# minD, Septum site-determining protein MinD, Helicobacter pylori [Q9ZMA8]

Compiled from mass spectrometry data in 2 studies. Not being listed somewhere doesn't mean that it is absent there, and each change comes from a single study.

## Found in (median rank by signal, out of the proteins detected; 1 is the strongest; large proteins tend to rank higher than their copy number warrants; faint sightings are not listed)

cultured cells  no. 290 of 1100 (2 studies, 250 to 330)

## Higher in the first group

trypsin shaving vs no trypsin, 10 min, unfixed cells [shaving supernatant of live Helicobacter pylori strain J99 cells]: 9.3-fold (n=4)
trypsin shaving vs no trypsin, 20 min, unfixed cells [shaving supernatant of live Helicobacter pylori strain J99 cells]: 7.4-fold (n=4)
trypsin shaving vs no trypsin, 30 min, unfixed cells [shaving supernatant of live Helicobacter pylori strain J99 cells]: 20-fold (n=4)
trypsin shaving vs no trypsin, 10 min, PFA-fixed cells [shaving supernatant of live Helicobacter pylori strain J99 cells]: 1.9-fold (n=4); this study has 2 more such comparisons